Polr3B – DNA-directed RNA polymerase III subunit RPC2 in Drosophila melanogaster

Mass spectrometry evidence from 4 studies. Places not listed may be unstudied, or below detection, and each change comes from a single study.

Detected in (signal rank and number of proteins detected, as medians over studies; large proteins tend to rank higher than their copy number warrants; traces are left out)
- S2R+ cells: #1900 of 4200 (1 study)
- larva: #2700 of 5000 (1 study)
- prepupa: #3800 of 6900 (1 study)

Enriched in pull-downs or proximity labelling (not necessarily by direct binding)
- meta-loop anchor L24_A28 DNA vs control DNA pull-down, in DNA pull-downs of in vitro assembled chromatin from Drosophila melanogaster embryo extract incubated with adult head nuclear extract: 2.4-fold (n=3)
- double-stranded ISD vs single-stranded ISD DNA, in nucleic acid affinity pull-downs from lysates of whole Drosophila melanogaster flies: 5.6-fold (n=3)